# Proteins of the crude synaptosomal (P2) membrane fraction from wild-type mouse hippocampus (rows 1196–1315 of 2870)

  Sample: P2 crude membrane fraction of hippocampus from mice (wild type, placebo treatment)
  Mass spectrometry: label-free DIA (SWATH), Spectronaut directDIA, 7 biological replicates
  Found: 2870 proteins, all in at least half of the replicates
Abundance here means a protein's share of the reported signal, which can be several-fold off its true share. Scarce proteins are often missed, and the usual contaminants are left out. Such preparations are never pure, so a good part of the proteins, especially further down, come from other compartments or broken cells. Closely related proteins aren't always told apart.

{"gene": "Skp1", "accession": "Q9WTX5", "protein name": "S-phase kinase-associated protein 1", "amount (ppm)": 93, "found in": "7/7", "usual location": ""}
{"gene": "Eps15l1", "accession": "Q60902", "protein name": "Epidermal growth factor receptor substrate 15-like 1", "amount (ppm)": 93, "found in": "7/7", "usual location": "cell membrane and nucleus"}
{"gene": "Gde1", "accession": "Q9JL56", "protein name": "Glycerophosphodiester phosphodiesterase 1", "amount (ppm)": 93, "found in": "7/7", "usual location": "cell membrane and cytoplasmic vesicle membrane"}
{"gene": "Wbp2", "accession": "P97765", "protein name": "WW domain-binding protein 2", "amount (ppm)": 93, "found in": "7/7", "usual location": "cytoplasm and nucleus"}
{"gene": "Dbnl", "accession": "Q62418", "protein name": "Drebrin-like protein", "amount (ppm)": 93, "found in": "7/7", "usual location": "cytoplasm and cytoskeleton"}
{"gene": "Mmab", "accession": "Q9D273", "protein name": "Corrinoid adenosyltransferase MMAB", "amount (ppm)": 92, "found in": "5/7", "usual location": "mitochondrion"}
{"gene": "Rims1", "accession": "Q99NE5", "protein name": "Regulating synaptic membrane exocytosis protein 1", "amount (ppm)": 92, "found in": "7/7", "usual location": "cell membrane and synapse"}
{"gene": "Lypla1", "accession": "P97823", "protein name": "Acyl-protein thioesterase 1", "amount (ppm)": 92, "found in": "7/7", "usual location": "cytoplasm and cell membrane"}
{"gene": "Mmut", "accession": "P16332", "protein name": "Methylmalonyl-CoA mutase, mitochondrial", "amount (ppm)": 92, "found in": "7/7", "usual location": "mitochondrion and cytoplasm"}
{"gene": "Tmed9", "accession": "Q99KF1", "protein name": "Transmembrane emp24 domain-containing protein 9", "amount (ppm)": 92, "found in": "7/7", "usual location": "endoplasmic reticulum and Golgi"}
{"gene": "Micos13", "accession": "Q8R404", "protein name": "MICOS complex subunit MIC13", "amount (ppm)": 92, "found in": "7/7", "usual location": "mitochondrion"}
{"gene": "Homer3", "accession": "Q99JP6", "protein name": "Homer protein homolog 3", "amount (ppm)": 92, "found in": "7/7", "usual location": "cytoplasm and postsynaptic density"}
{"gene": "Chmp2a", "accession": "Q9DB34", "protein name": "Charged multivesicular body protein 2a", "amount (ppm)": 91, "found in": "7/7", "usual location": "late endosome membrane and cytoplasm"}
{"gene": "Rab5b", "accession": "P61021", "protein name": "Ras-related protein Rab-5B", "amount (ppm)": 91, "found in": "7/7", "usual location": "cell membrane and early endosome membrane"}
{"gene": "Homer2", "accession": "Q9QWW1", "protein name": "Homer protein homolog 2", "amount (ppm)": 91, "found in": "7/7", "usual location": "cytoplasm and cell membrane"}
{"gene": "Fbxl16", "accession": "A2RT62", "protein name": "F-box/LRR-repeat protein 16", "amount (ppm)": 91, "found in": "7/7", "usual location": ""}
{"gene": "Rock2", "accession": "P70336", "protein name": "Rho-associated protein kinase 2", "amount (ppm)": 91, "found in": "7/7", "usual location": "cytoplasm and cell membrane"}
{"gene": "Pdxp", "accession": "P60487", "protein name": "Chronophin", "amount (ppm)": 91, "found in": "7/7", "usual location": "cytoplasm and cytosol"}
{"gene": "Lgalsl", "accession": "Q8VED9", "protein name": "Galectin-related protein", "amount (ppm)": 91, "found in": "7/7", "usual location": ""}
{"gene": "Psmd12", "accession": "Q9D8W5", "protein name": "26S proteasome non-ATPase regulatory subunit 12", "amount (ppm)": 90, "found in": "7/7", "usual location": ""}
{"gene": "Dync1i1", "accession": "O88485", "protein name": "Cytoplasmic dynein 1 intermediate chain 1", "amount (ppm)": 90, "found in": "7/7", "usual location": "cytoplasm and chromosome"}
{"gene": "Vta1", "accession": "Q9CR26", "protein name": "Vacuolar protein sorting-associated protein VTA1 homolog", "amount (ppm)": 90, "found in": "7/7", "usual location": "cytoplasm and endosome membrane"}
{"gene": "Gsto1", "accession": "O09131", "protein name": "Glutathione S-transferase omega-1", "amount (ppm)": 90, "found in": "7/7", "usual location": "cytoplasm and cytosol"}
{"gene": "Smpd3", "accession": "Q9JJY3", "protein name": "Sphingomyelin phosphodiesterase 3", "amount (ppm)": 90, "found in": "7/7", "usual location": "Golgi and cell membrane"}
{"gene": "Arsb", "accession": "P50429", "protein name": "Arylsulfatase B", "amount (ppm)": 90, "found in": "7/7", "usual location": "lysosome and cell surface"}
{"gene": "Vps51", "accession": "Q3UVL4", "protein name": "Vacuolar protein sorting-associated protein 51 homolog", "amount (ppm)": 90, "found in": "7/7", "usual location": "Golgi and recycling endosome"}
{"gene": "Cspg5", "accession": "Q71M36", "protein name": "Chondroitin sulfate proteoglycan 5", "amount (ppm)": 90, "found in": "7/7", "usual location": "cell membrane and synaptic cell membrane"}
{"gene": "Lin7a", "accession": "Q8JZS0", "protein name": "Protein lin-7 homolog A", "amount (ppm)": 89, "found in": "7/7", "usual location": "cell membrane and basolateral cell membrane"}
{"gene": "Cacnb3", "accession": "P54285", "protein name": "Voltage-dependent L-type calcium channel subunit beta-3", "amount (ppm)": 89, "found in": "7/7", "usual location": "cytoplasm"}
{"gene": "Nudc", "accession": "O35685", "protein name": "Nuclear migration protein nudC", "amount (ppm)": 89, "found in": "7/7", "usual location": "cytoplasm and cytoskeleton"}
{"gene": "Ube2m", "accession": "P61082", "protein name": "NEDD8-conjugating enzyme Ubc12", "amount (ppm)": 89, "found in": "7/7", "usual location": ""}
{"gene": "Ergic1", "accession": "Q9DC16", "protein name": "Endoplasmic reticulum-Golgi intermediate compartment protein 1", "amount (ppm)": 89, "found in": "7/7", "usual location": "endoplasmic reticulum and Golgi"}
{"gene": "Vamp1", "accession": "Q62442", "protein name": "Vesicle-associated membrane protein 1", "amount (ppm)": 89, "found in": "7/7", "usual location": "cytoplasmic vesicle and secretory vesicle"}
{"gene": "Pde1b", "accession": "Q01065", "protein name": "Dual specificity calcium/calmodulin-dependent 3',5'-cyclic nucleotide phosphodiesterase 1B", "amount (ppm)": 89, "found in": "7/7", "usual location": "cytoplasm and cytosol"}
{"gene": "Fgf12", "accession": "P61329", "protein name": "Fibroblast growth factor 12", "amount (ppm)": 89, "found in": "7/7", "usual location": "nucleus"}
{"gene": "Emc1", "accession": "Q8C7X2", "protein name": "ER membrane protein complex subunit 1", "amount (ppm)": 89, "found in": "7/7", "usual location": "endoplasmic reticulum"}
{"gene": "Ctnnd2", "accession": "O35927", "protein name": "Catenin delta-2", "amount (ppm)": 88, "found in": "7/7", "usual location": "nucleus and cell junction"}
{"gene": "Mix23", "accession": "Q8R3Q6", "protein name": "Protein MIX23", "amount (ppm)": 88, "found in": "7/7", "usual location": ""}
{"gene": "Chrm1", "accession": "P12657", "protein name": "Muscarinic acetylcholine receptor M1", "amount (ppm)": 88, "found in": "7/7", "usual location": "cell membrane and postsynaptic cell membrane"}
{"gene": "Rgs17", "accession": "Q9QZB0", "protein name": "Regulator of G-protein signaling 17", "amount (ppm)": 87, "found in": "7/7", "usual location": "membrane and synapse"}
{"gene": "Gpr37l1", "accession": "Q99JG2", "protein name": "G-protein coupled receptor 37-like 1", "amount (ppm)": 87, "found in": "7/7", "usual location": "cell membrane and cell projection"}
{"gene": "Rtcb", "accession": "Q99LF4", "protein name": "RNA-splicing ligase RtcB homolog", "amount (ppm)": 87, "found in": "7/7", "usual location": "nucleus and cytoplasm"}
{"gene": "Akr1b10", "accession": "D3Z494", "protein name": "aldose reductase", "amount (ppm)": 87, "found in": "7/7", "usual location": ""}
{"gene": "Tom1l2", "accession": "Q5SRX1", "protein name": "TOM1-like protein 2", "amount (ppm)": 87, "found in": "7/7", "usual location": ""}
{"gene": "Stx7", "accession": "O70439", "protein name": "Syntaxin-7", "amount (ppm)": 87, "found in": "7/7", "usual location": "early endosome membrane"}
{"gene": "Crat", "accession": "P47934", "protein name": "Carnitine O-acetyltransferase", "amount (ppm)": 87, "found in": "7/7", "usual location": "endoplasmic reticulum and peroxisome"}
{"gene": "Ggt7", "accession": "Q99JP7", "protein name": "Glutathione hydrolase 7", "amount (ppm)": 87, "found in": "7/7", "usual location": "membrane"}
{"gene": "Psma1", "accession": "Q9R1P4", "protein name": "Proteasome subunit alpha type-1", "amount (ppm)": 87, "found in": "7/7", "usual location": "cytoplasm and nucleus"}
{"gene": "Cd82", "accession": "P40237", "protein name": "CD82 antigen", "amount (ppm)": 87, "found in": "7/7", "usual location": "cell membrane and cytoplasmic vesicle"}
{"gene": "Srm", "accession": "Q64674", "protein name": "Spermidine synthase", "amount (ppm)": 87, "found in": "7/7", "usual location": ""}
{"gene": "Porcn", "accession": "Q9JJJ7", "protein name": "Protein-serine O-palmitoleoyltransferase porcupine", "amount (ppm)": 87, "found in": "7/7", "usual location": "endoplasmic reticulum"}
{"gene": "Clcn3", "accession": "P51791", "protein name": "H(+)/Cl(-) exchange transporter 3", "amount (ppm)": 86, "found in": "7/7", "usual location": "cytoplasmic vesicle and secretory vesicle membrane"}
{"gene": "Fntb", "accession": "Q8K2I1", "protein name": "Protein farnesyltransferase subunit beta", "amount (ppm)": 86, "found in": "7/7", "usual location": ""}
{"gene": "Trim9", "accession": "Q8C7M3", "protein name": "E3 ubiquitin-protein ligase TRIM9", "amount (ppm)": 86, "found in": "7/7", "usual location": "cytoplasm and cell projection"}
{"gene": "Psma2", "accession": "P49722", "protein name": "Proteasome subunit alpha type-2", "amount (ppm)": 86, "found in": "7/7", "usual location": "cytoplasm and nucleus"}
{"gene": "Eci2", "accession": "Q9WUR2", "protein name": "Enoyl-CoA delta isomerase 2", "amount (ppm)": 86, "found in": "7/7", "usual location": "mitochondrion and peroxisome"}
{"gene": "Grb2", "accession": "Q60631", "protein name": "Growth factor receptor-bound protein 2", "amount (ppm)": 86, "found in": "7/7", "usual location": "nucleus and cytoplasm"}
{"gene": "Kif5b", "accession": "Q61768", "protein name": "Kinesin-1 heavy chain", "amount (ppm)": 86, "found in": "7/7", "usual location": "cytoplasm and cytoskeleton"}
{"gene": "Eif4b", "accession": "Q8BGD9", "protein name": "Eukaryotic translation initiation factor 4B", "amount (ppm)": 86, "found in": "7/7", "usual location": ""}
{"gene": "Lamp2", "accession": "P17047", "protein name": "Lysosome-associated membrane glycoprotein 2", "amount (ppm)": 86, "found in": "7/7", "usual location": "lysosome and endosome membrane"}
{"gene": "Tpd52l2", "accession": "Q9CYZ2", "protein name": "Tumor protein D54", "amount (ppm)": 86, "found in": "7/7", "usual location": ""}
{"gene": "Hmox2", "accession": "O70252", "protein name": "Heme oxygenase 2", "amount (ppm)": 86, "found in": "7/7", "usual location": "microsome membrane and endoplasmic reticulum"}
{"gene": "Abhd16a", "accession": "Q9Z1Q2", "protein name": "Phosphatidylserine lipase ABHD16A", "amount (ppm)": 86, "found in": "7/7", "usual location": "membrane"}
{"gene": "Psmb5", "accession": "O55234", "protein name": "Proteasome subunit beta type-5", "amount (ppm)": 86, "found in": "7/7", "usual location": "cytoplasm and nucleus"}
{"gene": "Kiaa1671", "accession": "Q8BRV5", "protein name": "Uncharacterized protein KIAA1671", "amount (ppm)": 86, "found in": "7/7", "usual location": ""}
{"gene": "Ap3d1", "accession": "O54774", "protein name": "AP-3 complex subunit delta-1", "amount (ppm)": 86, "found in": "7/7", "usual location": "cytoplasm and Golgi"}
{"gene": "Psmb2", "accession": "Q9R1P3", "protein name": "Proteasome subunit beta type-2", "amount (ppm)": 86, "found in": "7/7", "usual location": "cytoplasm and nucleus"}
{"gene": "Calb2", "accession": "Q08331", "protein name": "Calretinin", "amount (ppm)": 85, "found in": "7/7", "usual location": "synapse and cell projection"}
{"gene": "Adap1", "accession": "E9PY16", "protein name": "ArfGAP with dual PH domains 1", "amount (ppm)": 85, "found in": "7/7", "usual location": ""}
{"gene": "Pgls", "accession": "Q9CQ60", "protein name": "6-phosphogluconolactonase", "amount (ppm)": 85, "found in": "7/7", "usual location": "cytoplasm"}
{"gene": "Stxbp5l", "accession": "Q5DQR4", "protein name": "Syntaxin-binding protein 5-like", "amount (ppm)": 85, "found in": "7/7", "usual location": "cytoplasm and cell membrane"}
{"gene": "Arfip2", "accession": "Q8K221", "protein name": "Arfaptin-2", "amount (ppm)": 85, "found in": "7/7", "usual location": "Golgi"}
{"gene": "Slc44a1", "accession": "Q6X893", "protein name": "Choline transporter-like protein 1", "amount (ppm)": 85, "found in": "7/7", "usual location": "cell membrane and mitochondrion"}
{"gene": "Gpc1", "accession": "Q9QZF2", "protein name": "Glypican-1", "amount (ppm)": 85, "found in": "7/7", "usual location": "cell membrane and endosome"}
{"gene": "Efr3b", "accession": "Q6ZQ18", "protein name": "Protein EFR3 homolog B", "amount (ppm)": 85, "found in": "7/7", "usual location": "cell membrane and cytoplasm"}
{"gene": "Ddx6", "accession": "P54823", "protein name": "Probable ATP-dependent RNA helicase DDX6", "amount (ppm)": 85, "found in": "7/7", "usual location": "cytoplasm and p-body"}
{"gene": "Nadk2", "accession": "Q8C5H8", "protein name": "NAD kinase 2, mitochondrial", "amount (ppm)": 84, "found in": "7/7", "usual location": "mitochondrion"}
{"gene": "Daam1", "accession": "Q8BPM0", "protein name": "Disheveled-associated activator of morphogenesis 1", "amount (ppm)": 84, "found in": "7/7", "usual location": "cytoplasm and cytoskeleton"}
{"gene": "Dnaja1", "accession": "P63037", "protein name": "DnaJ homolog subfamily A member 1", "amount (ppm)": 84, "found in": "7/7", "usual location": "membrane and cytoplasm"}
{"gene": "Lrrc8a", "accession": "Q80WG5", "protein name": "Volume-regulated anion channel subunit LRRC8A", "amount (ppm)": 84, "found in": "7/7", "usual location": "cell membrane and lysosome"}
{"gene": "Trim3", "accession": "Q9R1R2", "protein name": "Tripartite motif-containing protein 3", "amount (ppm)": 84, "found in": "7/7", "usual location": "cytoplasm and early endosome"}
{"gene": "Usp14", "accession": "Q9JMA1", "protein name": "Ubiquitin carboxyl-terminal hydrolase 14", "amount (ppm)": 84, "found in": "7/7", "usual location": "cytoplasm and cell membrane"}
{"gene": "Bcl2l13", "accession": "P59017", "protein name": "Bcl-2-like protein 13", "amount (ppm)": 84, "found in": "7/7", "usual location": "mitochondrion"}
{"gene": "Stx12", "accession": "Q9ER00", "protein name": "Syntaxin-12", "amount (ppm)": 84, "found in": "7/7", "usual location": "endosome membrane and Golgi"}
{"gene": "Pls3", "accession": "Q99K51", "protein name": "Plastin-3", "amount (ppm)": 84, "found in": "7/7", "usual location": "cytoplasm"}
{"gene": "Anp32a", "accession": "O35381", "protein name": "Acidic leucine-rich nuclear phosphoprotein 32 family member A", "amount (ppm)": 84, "found in": "7/7", "usual location": "nucleus and cytoplasm"}
{"gene": "Chordc1", "accession": "Q9D1P4", "protein name": "Cysteine and histidine-rich domain-containing protein 1", "amount (ppm)": 83, "found in": "7/7", "usual location": ""}
{"gene": "Rab1a", "accession": "P62821", "protein name": "Ras-related protein Rab-1A", "amount (ppm)": 83, "found in": "7/7", "usual location": "Golgi and endoplasmic reticulum"}
{"gene": "GOLGA7B", "accession": "Q9D428", "protein name": "Golgin subfamily A member 7B", "amount (ppm)": 83, "found in": "7/7", "usual location": "cell membrane and Golgi"}
{"gene": "Sparcl1", "accession": "P70663", "protein name": "SPARC-like protein 1", "amount (ppm)": 83, "found in": "7/7", "usual location": "secreted and extracellular space"}
{"gene": "D3YU23", "accession": "D3YU23", "protein name": "Latrophilin-3", "amount (ppm)": 83, "found in": "7/7", "usual location": ""}
{"gene": "Tfam", "accession": "P40630", "protein name": "Transcription factor A, mitochondrial", "amount (ppm)": 83, "found in": "7/7", "usual location": "mitochondrion and nucleus"}
{"gene": "Pcyox1l", "accession": "Q8C7K6", "protein name": "Prenylcysteine oxidase 1-like", "amount (ppm)": 83, "found in": "7/7", "usual location": "secreted"}
{"gene": "Scamp3", "accession": "O35609", "protein name": "Secretory carrier-associated membrane protein 3", "amount (ppm)": 83, "found in": "7/7", "usual location": "membrane"}
{"gene": "Ap3m2", "accession": "Q8R2R9", "protein name": "AP-3 complex subunit mu-2", "amount (ppm)": 83, "found in": "7/7", "usual location": "Golgi and cytoplasmic vesicle membrane"}
{"gene": "Tmem109", "accession": "Q3UBX0", "protein name": "Voltage-gated monoatomic cation channel TMEM109", "amount (ppm)": 83, "found in": "7/7", "usual location": "nucleus and endoplasmic reticulum"}
{"gene": "Acadvl", "accession": "P50544", "protein name": "Very long-chain specific acyl-CoA dehydrogenase, mitochondrial", "amount (ppm)": 82, "found in": "7/7", "usual location": "mitochondrion"}
{"gene": "Exoc3", "accession": "Q6KAR6", "protein name": "Exocyst complex component 3", "amount (ppm)": 82, "found in": "7/7", "usual location": "cytoplasm and perinuclear region"}
{"gene": "Gpx4", "accession": "O70325", "protein name": "Phospholipid hydroperoxide glutathione peroxidase GPX4", "amount (ppm)": 82, "found in": "7/7", "usual location": "mitochondrion and cytoplasm"}
{"gene": "Enah", "accession": "Q03173", "protein name": "Protein enabled homolog", "amount (ppm)": 82, "found in": "7/7", "usual location": "cytoplasm and cytoskeleton"}
{"gene": "Dnajb6/Dnajb7", "accession": "O54946", "protein name": "DnaJ homolog subfamily B member 6", "amount (ppm)": 82, "found in": "7/7", "usual location": "cytoplasm and perinuclear region"}
{"gene": "Mtx3", "accession": "D3YTP3", "protein name": "Metaxin", "amount (ppm)": 82, "found in": "7/7", "usual location": ""}
{"gene": "Mcee", "accession": "Q9D1I5", "protein name": "Methylmalonyl-CoA epimerase, mitochondrial", "amount (ppm)": 82, "found in": "7/7", "usual location": "mitochondrion"}
{"gene": "Slc27a1", "accession": "Q60714", "protein name": "Long-chain fatty acid transport protein 1", "amount (ppm)": 81, "found in": "7/7", "usual location": "cell membrane and mitochondrion"}
{"gene": "Rps23", "accession": "P62267", "protein name": "Small ribosomal subunit protein uS12", "amount (ppm)": 81, "found in": "7/7", "usual location": "cytoplasm and cytosol"}
{"gene": "Rabggta", "accession": "Q9JHK4", "protein name": "Geranylgeranyl transferase type-2 subunit alpha", "amount (ppm)": 81, "found in": "7/7", "usual location": ""}
{"gene": "Txndc17", "accession": "Q9CQM5", "protein name": "Thioredoxin domain-containing protein 17", "amount (ppm)": 81, "found in": "7/7", "usual location": "cytoplasm"}
{"gene": "Prps1", "accession": "Q9D7G0", "protein name": "Ribose-phosphate pyrophosphokinase 1", "amount (ppm)": 81, "found in": "7/7", "usual location": ""}
{"gene": "Gpc4", "accession": "P51655", "protein name": "Glypican-4", "amount (ppm)": 81, "found in": "7/7", "usual location": "cell membrane and secreted"}
{"gene": "Aldh9a1", "accession": "Q9JLJ2", "protein name": "4-trimethylaminobutyraldehyde dehydrogenase", "amount (ppm)": 81, "found in": "7/7", "usual location": "cytoplasm and cytosol"}
{"gene": "Iqsec2", "accession": "Q5DU25", "protein name": "IQ motif and SEC7 domain-containing protein 2", "amount (ppm)": 81, "found in": "7/7", "usual location": "cytoplasm"}
{"gene": "Gpt2", "accession": "Q8BGT5", "protein name": "Alanine aminotransferase 2", "amount (ppm)": 81, "found in": "6/7", "usual location": ""}
{"gene": "Psmd11", "accession": "Q8BG32", "protein name": "26S proteasome non-ATPase regulatory subunit 11", "amount (ppm)": 81, "found in": "7/7", "usual location": ""}
{"gene": "Timm29", "accession": "Q8BGX2", "protein name": "Mitochondrial import inner membrane translocase subunit Tim29", "amount (ppm)": 81, "found in": "7/7", "usual location": "mitochondrion"}
{"gene": "Rab39b", "accession": "Q8BHC1", "protein name": "Ras-related protein Rab-39B", "amount (ppm)": 81, "found in": "7/7", "usual location": "cell membrane and cytoplasmic vesicle membrane"}
{"gene": "Hgs", "accession": "Q99LI8", "protein name": "Hepatocyte growth factor-regulated tyrosine kinase substrate", "amount (ppm)": 80, "found in": "7/7", "usual location": "cytoplasm and early endosome membrane"}
{"gene": "Slc9a1", "accession": "Q61165", "protein name": "Sodium/hydrogen exchanger 1", "amount (ppm)": 80, "found in": "7/7", "usual location": "cell membrane and basolateral cell membrane"}
{"gene": "Pgd", "accession": "Q9DCD0", "protein name": "6-phosphogluconate dehydrogenase, decarboxylating", "amount (ppm)": 80, "found in": "7/7", "usual location": "cytoplasm"}
{"gene": "Stt3a", "accession": "P46978", "protein name": "Dolichyl-diphosphooligosaccharide--protein glycosyltransferase subunit STT3A", "amount (ppm)": 80, "found in": "7/7", "usual location": "endoplasmic reticulum"}
{"gene": "Abcd3", "accession": "P55096", "protein name": "ATP-binding cassette sub-family D member 3", "amount (ppm)": 80, "found in": "7/7", "usual location": "peroxisome"}